# DUR1:2 (Bifunctional urea carboxylase/allophanate hydrolase), Candida albicans [A0A1D8PDC6]

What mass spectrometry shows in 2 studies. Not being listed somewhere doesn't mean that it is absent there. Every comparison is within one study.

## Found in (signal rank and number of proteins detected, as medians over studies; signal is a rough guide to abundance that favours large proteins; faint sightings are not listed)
- cultured cells  no. 470 of 3300 (1 study)

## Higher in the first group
- Candida albicans cells | 15 min copper stress vs before copper, wild type | 4.2x (n=3)
- Candida albicans cells | 60 min copper stress vs before copper, wild type | 7.4x (n=2)

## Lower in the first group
- Candida albicans SC5314 cells | YNB-NAG vs YNB minimal medium | 1.7x (n=4)
- Candida albicans SC5314 cells | Lee medium vs YNB minimal medium | 2.3x (n=4)
- Candida albicans SC5314 cells | Spider medium vs YNB minimal medium | 2x (n=4)